## Lipids of skeletal muscle mitochondria from sedentary control mice, negative-ion mode [1-262 of 525]

Mitochondria were isolated from the skeletal muscle of sedentary adult male mice by nagarse digestion and differential centrifugation. Their lipids were extracted by the Folch method and analysed by reversed-phase liquid chromatography–mass spectrometry in negative-ion mode, which favours acidic lipids such as phosphatidylinositol, phosphatidylserine and cardiolipin, and also detects phosphatidylethanolamine well. The animals are control littermates, with floxed Nampt but no Cre and given tamoxifen, from a study of muscle-specific loss of the NAD+ salvage enzyme NAMPT.

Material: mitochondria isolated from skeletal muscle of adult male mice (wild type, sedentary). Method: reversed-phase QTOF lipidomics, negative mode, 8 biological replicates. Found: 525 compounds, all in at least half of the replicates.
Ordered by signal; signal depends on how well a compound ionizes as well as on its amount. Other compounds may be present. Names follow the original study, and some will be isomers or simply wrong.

| molecule | found in |
| --- | --- |
| PE 18:0_22:6 | 8/8 |
| PE 18:0_20:4 | 8/8 |
| PC 16:0_22:6 | 8/8 |
| PE 18:0_22:5 | 8/8 |
| Cer 18:1;O2/18:0 | 8/8 |
| PC 16:0_18:2 | 8/8 |
| PI 18:0_20:4 | 8/8 |
| PC 16:0_18:1 | 8/8 |
| PE O-38:7 | 8/8 |
| PC 16:0_20:4 | 8/8 |
| PE 18:2_22:6 | 8/8 |
| PS 18:0_22:6 | 8/8 |
| PC 18:0_18:2 | 8/8 |
| PC 18:0_22:6 | 8/8 |
| PE 18:0_18:2 | 8/8 |
| PC 18:2_22:6 | 8/8 |
| PE 16:0_22:6 | 8/8 |
| PC 22:6_15:0 | 8/8 |
| PC 18:1_18:2 | 8/8 |
| PC 16:1_22:6 | 8/8 |
| PC 16:0_16:0 | 8/8 |
| PG 16:0_18:1 | 8/8 |
| PC 18:2_18:2 | 8/8 |
| PE 16:0_20:4 | 8/8 |
| PC 18:2_20:4 | 8/8 |
| PC 18:0_18:1 | 8/8 |
| PE O-16:1_22:5 | 8/8 |
| PE 16:0_22:5 | 8/8 |
| PC 16:1_20:4 | 8/8 |
| PE 18:0_22:4 | 8/8 |
| PC 38:5 | 8/8 |
| Cer 20:2;O2/22:0 | 8/8 |
| PE O-18:1_22:5 | 8/8 |
| PI 18:0_20:3 | 8/8 |
| PC 18:0_20:4 | 8/8 |
| PC 16:0_22:5 | 8/8 |
| PC 16:1_18:2 | 8/8 |
| PI 18:1_20:4 | 8/8 |
| PS 16:0_22:6 | 8/8 |
| PC 18:1_22:6 | 8/8 |
| PE 18:1_22:5 | 8/8 |
| NAPE 22:5_18:0 | 8/8 |
| PE O-38:6 | 8/8 |
| HexCer 40:1;O3 | 8/8 |
| SM 20:1;O2/16:0 | 8/8 |
| PG 16:0_18:2 | 8/8 |
| PE O-34:2 | 8/8 |
| PC 16:0_16:1 | 8/8 |
| PC 16:0_22:4 | 8/8 |
| HexCer 42:1;O2 | 8/8 |
| PE 16:1_22:6 | 8/8 |
| PE P-18:1_20:3 | 8/8 |
| PE O-36:2 | 8/8 |
| PC 14:0_16:0 | 8/8 |
| PC 36:6 | 8/8 |
| PE O-36:3 | 8/8 |
| Cer 18:1;O2/24:0 | 8/8 |
| Cer 16:0;O2/24:1 | 8/8 |
| PE 19:0_22:6 | 8/8 |
| PC 14:0_18:2 | 8/8 |
| PE 18:2_20:4 | 8/8 |
| PE 18:1_18:2 | 8/8 |
| SM 22:0;O2/20:1 | 8/8 |
| HexCer 42:2;O2 | 8/8 |
| PE 16:0_18:2 | 8/8 |
| PE O-40:5 | 8/8 |
| Cer 15:0;O2/26:1 | 8/8 |
| PE 18:0_18:1 | 8/8 |
| PC 34:4 | 8/8 |
| PI 40:6 | 8/8 |
| PC 18:0_22:5 | 8/8 |
| LPE 18:0 | 8/8 |
| PC 18:0_20:3 | 8/8 |
| NAPE 22:6_18:3 | 8/8 |
| LNAPE 22:6/N-22:5 | 8/8 |
| PC 18:3_20:4 | 8/8 |
| Cer 19:0;O2/18:1 | 8/8 |
| PS 40:4 | 8/8 |
| PE O-36:5 | 8/8 |
| PI 20:0_20:4 | 8/8 |
| PC 15:0_20:3 | 8/8 |
| PE O-18:1_20:4 | 8/8 |
| PC 22:6_14:1 | 8/8 |
| PS 19:2_22:6 | 8/8 |
| LNAPE 22:6/N-20:3 | 8/8 |
| LNAPE 18:1/N-16:0 | 8/8 |
| PG 18:1_18:2 | 8/8 |
| PG 18:0_18:2 | 8/8 |
| PE O-18:2_22:5 | 8/8 |
| PE 15:0_22:0 | 8/8 |
| LPE 22:6 | 8/8 |
| LNAPE 20:4/N-22:6 | 8/8 |
| PE 17:0_22:6 | 8/8 |
| HexCer 40:1;O2 | 8/8 |
| SM 20:1;O2/21:0 | 8/8 |
| HexCer 40:0;O3 | 8/8 |
| PC O-34:1 | 8/8 |
| PC O-38:7 | 8/8 |
| PG 16:0_19:1 | 8/8 |
| PG 18:2/18:2 | 8/8 |
| PE 18:2_18:2 | 8/8 |
| PC 18:3_22:6 | 8/8 |
| PS 40:7 | 8/8 |
| LNAPE 22:6/N-22:3 | 8/8 |
| PE 18:2_22:5 | 8/8 |
| SM 15:1;O2/19:0 | 8/8 |
| Cer 15:0;O2/22:1 | 8/8 |
| PC 18:5_24:5 | 8/8 |
| PG 18:1_22:6 | 8/8 |
| PC 15:0_22:6 | 8/8 |
| PC 15:0_20:4 | 8/8 |
| PG 18:1_18:1 | 8/8 |
| PC 16:0_17:1 | 8/8 |
| PC 22:6_16:1 | 8/8 |
| PE 22:1_22:6 | 8/8 |
| PC 40:4 | 8/8 |
| PC 14:0_16:1 | 8/8 |
| PE 20:0_22:6 | 8/8 |
| PS 19:0_20:4 | 8/8 |
| HexCer 18:1;O2/23:0;O | 8/8 |
| PE O-34:1 | 8/8 |
| PC 16:0_19:1 | 8/8 |
| PC 18:2_22:5 | 8/8 |
| PE O-40:7 | 8/8 |
| LNAPE 22:6/N-22:6 | 8/8 |
| CL 16:1_18:2_18:2_20:3 | 8/8 |
| LPC 22:6 | 8/8 |
| LNAPE 22:4/N-18:2 | 5/8 |
| PI 20:1_20:4 | 8/8 |
| SM 22:1;O2/16:0 | 8/8 |
| HexCer 42:2;O3 | 8/8 |
| PC 16:1_18:3 | 8/8 |
| PC 17:1_20:4 | 8/8 |
| PE O-18:3_22:6 | 8/8 |
| PC 14:0_18:3 | 8/8 |
| PS 38:4 | 8/8 |
| Cer 19:0;O2/17:2 | 8/8 |
| HexCer 38:1;O3 | 8/8 |
| HexCer 42:0;O3 | 8/8 |
| PE 20:1_22:6 | 8/8 |
| Cer 19:0;O2/19:1 | 8/8 |
| PE 16:1_20:4 | 8/8 |
| PS 42:1 | 8/8 |
| SM 21:1;O2/16:0 | 8/8 |
| LPC 20:4 | 8/8 |
| PC O-16:1_22:5 | 8/8 |
| PC O-32:1 | 8/8 |
| NAPE 22:6_14:0 | 8/8 |
| LPC 16:0 | 8/8 |
| PE 16:0_18:0 | 8/8 |
| PG 16:0_16:1 | 8/8 |
| PS 16:0_22:5 | 8/8 |
| PC 40:5 | 8/8 |
| HexCer 42:0;O2 | 8/8 |
| PC 18:1_24:0 | 8/8 |
| PS 18:1_20:4 | 8/8 |
| SM4s 18:1;O2/20:0 | 8/8 |
| PC 16:0_20:3 | 8/8 |
| LNAPE 22:4/N-18:0 | 8/8 |
| PC O-16:0_22:6 | 8/8 |
| PG 18:2_22:6 | 8/8 |
| PG 16:0_22:6 | 8/8 |
| PC 20:1_18:2 | 7/8 |
| PC 17:1_18:1 | 8/8 |
| PC 40:1 | 8/8 |
| LPC 18:2 | 8/8 |
| PC 15:0_16:0 | 8/8 |
| PC O-18:2_16:0 | 8/8 |
| LNAPE 22:6/N-20:5 | 8/8 |
| LNAPE 22:5/N-18:1 | 5/8 |
| PE 16:1_18:2 | 8/8 |
| LPE O-16:1 | 8/8 |
| PE O-32:1 | 8/8 |
| LNAPE 18:2/N-19:0 | 8/8 |
| PE O-17:1_22:6 | 8/8 |
| Cer 16:0;O2/18:1 | 8/8 |
| NAPE 22:6_20:2 | 8/8 |
| LNAPE 22:6/N-24:6 | 8/8 |
| PC 17:1_22:6 | 8/8 |
| PC 38:2 | 8/8 |
| PG 18:1_20:4 | 8/8 |
| PC O-34:3 | 8/8 |
| PE 16:0_16:1 | 8/8 |
| Cer 18:0;O2/18:0 | 8/8 |
| PG 16:0_20:1 | 7/8 |
| HexCer 38:1;O2 | 8/8 |
| PE O-34:3 | 8/8 |
| PC 15:1_24:5 | 8/8 |
| NAPE 22:6_17:1 | 8/8 |
| PC 19:0_20:4 | 8/8 |
| LPC 18:0 | 7/8 |
| PC 16:0_15:1 | 8/8 |
| PE 22:5_22:6 | 8/8 |
| PI 32:0 | 8/8 |
| PE 18:1_22:6;O2 | 8/8 |
| PS 40:8 | 8/8 |
| PC O-16:2_22:6 | 8/8 |
| LNAPE 20:4/N-22:1 | 8/8 |
| PC 19:0_22:6 | 8/8 |
| PC 15:0_18:2 | 8/8 |
| PC 16:0_16:3 | 7/8 |
| CL 16:1_18:1_18:2_20:2 | 8/8 |
| LNAPE 22:4/N-20:2 | 8/8 |
| PC 16:2_22:6 | 8/8 |
| PS 19:1_20:4 | 8/8 |
| LPE O-18:1 | 8/8 |
| LPE O-18:2 | 8/8 |
| PC 20:5_22:6 | 8/8 |
| PE 18:0_22:6;O2 | 6/8 |
| LNAPE 20:1/N-18:1 | 8/8 |
| TG 14:1_15:0_22:5 | 8/8 |
| HexCer 40:0;O2 | 8/8 |
| PC 34:1 | 7/8 |
| PC 19:0_18:2 | 8/8 |
| Cer 36:0;O2 | 8/8 |
| LPC 18:1 | 8/8 |
| PC 38:1 | 8/8 |
| PE 18:0_20:1 | 8/8 |
| PE 16:2_22:6 | 8/8 |
| PS O-38:7 | 8/8 |
| PC 14:0_14:0 | 8/8 |
| Cer 22:0;O2/18:2 | 8/8 |
| SM 16:1;O2/26:0 | 8/8 |
| PC O-16:3_22:6 | 8/8 |
| PS 18:0_19:2 | 8/8 |
| PC 40:6 | 8/8 |
| LNAPE 22:5/N-22:3 | 8/8 |
| PE 18:0_20:3 | 8/8 |
| HexCer 42:3;O2 | 8/8 |
| PG 16:0/16:0 | 8/8 |
| NAPE 22:6_15:0 | 8/8 |
| PE 18:0_22:2 | 8/8 |
| LPC 16:1 | 8/8 |
| PC 22:5_22:5 | 8/8 |
| CL 16:1_18:2_20:3_22:6 | 8/8 |
| PS 17:0_20:4 | 8/8 |
| CL 16:1_18:2_18:2_18:2 | 8/8 |
| Cer 19:0;O2/17:0;O | 8/8 |
| PG 18:2_18:2 | 8/8 |
| PC 22:6_22:6 | 8/8 |
| LPE 20:4 | 8/8 |
| PE O-16:1_16:1 | 8/8 |
| HBMP 18:1_18:2_16:0 | 8/8 |
| PC O-38:5 | 8/8 |
| PC 16:1_19:2 | 8/8 |
| LNAPE 20:4/N-19:0 | 8/8 |
| PG 16:1_18:1 | 8/8 |
| Cer 15:0;O2/26:2 | 8/8 |
| LNAPE 18:2/N-22:1 | 8/8 |
| PC 18:2_16:3 | 8/8 |
| PE 20:0_22:5 | 8/8 |
| PC 16:3_26:6 | 8/8 |
| LPC 20:0 | 8/8 |
| PS 17:1_22:6 | 8/8 |
| PE O-16:1_22:3 | 8/8 |
| Cer 19:0;O2/20:1 | 8/8 |
| PC 15:0_22:1 | 8/8 |
| SM 22:1;O2/17:0 | 8/8 |
| PE 16:0/16:0 | 8/8 |
| HexCer 38:0;O3 | 8/8 |
| PG 16:1_18:2 | 8/8 |
| PC 16:0_22:6;O2 | 8/8 |

Stearoyl-containing phosphatidylethanolamines with 22:6 or 20:4 chains lead the list, and PI 18:0_20:4, the typical mammalian phosphatidylinositol species, is also near the top. Cardiolipins, the mitochondrial inner-membrane lipids, are detected but rank well below the main phospholipids. This probably reflects their signal being split across many molecular species and charge states, not how much of it there is.